Title: Cntnap4 Contactin-associated protein-like 4 in Mus musculus

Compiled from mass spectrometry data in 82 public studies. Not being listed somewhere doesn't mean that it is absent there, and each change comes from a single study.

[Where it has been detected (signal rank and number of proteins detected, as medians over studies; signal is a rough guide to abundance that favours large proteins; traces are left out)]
- cerebrospinal fluid  #460 of 1800 (5 studies, 290 to 570)
- intestinal crypts  #720 of 4100 (1 study)
- thalamus  #1600 of 8800 (1 study)
- cultured hippocampal neurons  #1800 of 4400 (1 study)
- hypothalamus  #2500 of 6300 (5 studies, 2000 to 3100)
- primary neurons  #3100 of 9200 (1 study)
- hippocampus  #2700 of 6600 (14 studies, middle half 2500 to 3100)
- hippocampal neurons  #3200 of 7300 (2 studies, 2500 to 3900)
- cerebral cortex  #3100 of 6800 (7 studies, 2100 to 4100)
- brain  #3000 of 6000 (26 studies, middle half 2500 to 3600)
- midbrain  #2800 of 5100 (1 study)
- striatum  #3200 of 6500 (5 studies, 2100 to 3900)
- prefrontal cortex  #3000 of 5600 (4 studies, 2500 to 3200)
- cerebellum  #3200 of 6300 (6 studies, 1900 to 3600)
- cortex  #3300 of 6700 (1 study)
- spinal cord  #3500 of 6900 (1 study)
- nucleus accumbens  #3400 of 5400 (1 study)
- cortical neurons  #4000 of 6900 (3 studies, 3700 to 5300)
- kidney  #4400 of 8200 (2 studies, 4000 to 4900)
- liver  #4800 of 8600 (3 studies, 3600 to 5200)

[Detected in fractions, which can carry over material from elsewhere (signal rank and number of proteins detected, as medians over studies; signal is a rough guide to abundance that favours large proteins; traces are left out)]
- brain, membranes  #700 of 4300 (2 studies, 660 to 740)
- liver, nuclear extract  #880 of 6500 (1 study)
- cerebral cortex, synaptoneurosomes  #1900 of 8600 (1 study)
- kidney, nuclear extract  #1800 of 7200 (1 study)

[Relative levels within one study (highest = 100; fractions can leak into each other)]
- brain 100, liver 34, kidney 25
- brain 100, liver 31, kidney 31
- lung 100, brain 14

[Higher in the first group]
- pexidartinib (PLX3397) microglia depletion vs untreated control [cerebrospinal fluid of 3-month-old C57BL/6J mice]: 1.8x (n=9)
- LPS (100 ng/ml, 24 h) vs untrained [macrophages differentiated in culture from mouse Hoxb8 progenitors with M-CSF]: 1.6x (n=4)

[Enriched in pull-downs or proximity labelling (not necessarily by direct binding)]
- light irradiation (100 mA) vs no light [biotin-labeled proteins enriched from mouse cerebellum after in vivo photo-proximity labeling with GRID2 nanobody Nb381-DBF and labeling reagent 3 (Hyd-PEG4-dBt)]: 3.4x (n=2)
- light irradiation (50 mA) vs no light [biotin-labeled proteins enriched from mouse cerebellum after in vivo photo-proximity labeling with GRID2 nanobody Nb381-DBF and labeling reagent 3 (Hyd-PEG4-dBt)]: 3x (n=2)
- Nb381-DBF (GRID2-targeted) vs MBF-COOH photosensitizer [biotin-labeled proteins enriched from mouse cerebellum after in vivo photo-proximity labeling with labeling reagent 2]: 5.4x (n=2)
- APEX2 labeling vs APEX2-negative control [streptavidin pull-downs from striatum of adult mice with APEX2 expressed in dopaminergic neurons]: quantified only in Str APEX2 (n=4)

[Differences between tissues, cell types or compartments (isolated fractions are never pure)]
- cerebellum vs frontal cortex [Mus musculus]: 1.5x higher (n=8)
- kidney vs brain [Mus musculus]: 4x lower (n=2)
- kidney vs brain [Mus musculus]: 3.3x lower (n=2)
- kidney vs liver, ZT4 [Mus musculus nuclear extract]: 4.2x lower (n=3)
- kidney vs liver, ZT7 [Mus musculus nuclear extract]: 2.2x lower (n=3)
- liver vs brain [Mus musculus]: 2.9x lower (n=2)
- liver vs brain [Mus musculus]: 3.2x lower (n=2)
- lung vs liver, ZT7 [Mus musculus nuclear extract]: 6.7x lower (n=3)
- lung vs liver, ZT10 [Mus musculus nuclear extract]: 2.9x lower (n=3)